Title: Compounds identified in culture supernatant of Staphylococcus aureus USA300 grown in cation-adjusted Mueller-Hinton broth

Staphylococcus aureus USA300, a community-associated methicillin-resistant strain, was grown in cation-adjusted Mueller-Hinton broth, the standard medium for antibiotic susceptibility testing. Cell-free supernatant was sampled over the course of growth, with and without the beta-lactam antibiotic nafcillin, and analysed by reverse-phase LC-MS/MS. Compounds were named by matching fragment spectra to public libraries. Samples from all time points and both treatments are considered together here.

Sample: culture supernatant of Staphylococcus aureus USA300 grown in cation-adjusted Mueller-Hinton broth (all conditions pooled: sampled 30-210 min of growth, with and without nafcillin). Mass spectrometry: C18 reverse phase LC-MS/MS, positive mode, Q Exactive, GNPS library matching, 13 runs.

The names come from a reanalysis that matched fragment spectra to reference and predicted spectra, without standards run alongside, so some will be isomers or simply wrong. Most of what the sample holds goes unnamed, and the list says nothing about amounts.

Glycyl-Valine: seen in 13 of 13 runs
Pyroglutamyl-Met: seen in 13 of 13 runs
Tyrosyl-proline: seen in 13 of 13 runs
Valylproline: seen in 11 of 13 runs
cyclo(Tyr-Pro): seen in 10 of 13 runs
Prolylprolyllysine: seen in 9 of 13 runs
Gly-Tyr: seen in 7 of 13 runs
Serylphenylalanine: seen in 4 of 13 runs
N-Formylkynurenine: seen in 2 of 13 runs
Valylphenylalanine: seen in 2 of 13 runs

The identified compounds are mainly small peptides, including several proline-containing dipeptides, the tripeptide Pro-Pro-Lys and the cyclic dipeptide cyclo(Tyr-Pro). Mueller-Hinton broth is made from beef extract and casein hydrolysate, so some of these peptides may come from the medium itself rather than from bacterial metabolism. N-formylkynurenine is the first intermediate in tryptophan breakdown.